## Mus musculus Il2rb (Interleukin-2 receptor subunit beta)

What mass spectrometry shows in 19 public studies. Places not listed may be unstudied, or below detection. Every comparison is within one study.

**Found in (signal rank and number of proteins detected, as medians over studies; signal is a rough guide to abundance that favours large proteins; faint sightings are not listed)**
- natural killer cells [no. 1200 of 4600 (2 studies, 620 to 1800)]
- T cells [no. 2700 of 7400 (1 study)]
- cytotoxic T cells [no. 2900 of 6600 (5 studies, 2200 to 3200)]
- CD8+ T cells [no. 3100 of 6700 (7 studies, 1600 to 4400)]
- T-cell blasts [no. 2700 of 4100 (1 study)]
- γδT17 cells [no. 3300 of 6100 (1 study)]

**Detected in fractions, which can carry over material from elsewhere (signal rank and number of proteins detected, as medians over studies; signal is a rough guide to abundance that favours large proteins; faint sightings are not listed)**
- T-cell blasts, exosomes [no. 650 of 3500 (1 study)]

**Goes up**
- primary CD4+ T cells from mice transduced with an empty vector; CD3/CD28 activation for 48 h vs non-stimulated, empty vector: 2-fold (n=4)
- mouse CD8 T cells activated and expanded in culture for 8 days; Dot1l knockout vs wild type: 2.1-fold (n=4)
- mouse CD8 T cells activated and expanded in culture for 8 days; SGC-0946 vs DMSO: 1.7-fold (n=4)
- CD8+ T cells from wild-type mice; CD3/CD28 stimulation for 48 h vs not stimulated, Foxk1 knockout: 2.2-fold (n=4)

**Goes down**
- primary CD4+ T cells from mice transduced with a Foxk1 vector vs primary CD4+ T cells from mice transduced with an empty vector; FOXK1 overexpression vs empty vector, non-stimulated: 1.5-fold (n=4)
- anti-CD3-activated CD8 T cells from spleens of OT-I/Cas9 mice, expanded in culture; Tmed10 knockout vs non-targeting control sgRNA: 1.7-fold (n=6)
- in vitro activated cytotoxic T lymphocytes from mouse, maintained in IL-2; Usp30 knockout vs wild type, IL-2 maintained: 1.9-fold (n=4)

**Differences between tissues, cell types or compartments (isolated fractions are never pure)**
- Mus musculus T-cell blasts; TIS vs parental cell lysate: 7.6-fold higher (n=3)
- Mus musculus T-cell blasts; exosomes vs parental cell lysate: 4.1-fold higher (n=3)
- Mus musculus T-cell blasts; exosomes vs parental cell lysate: 23-fold higher (n=3)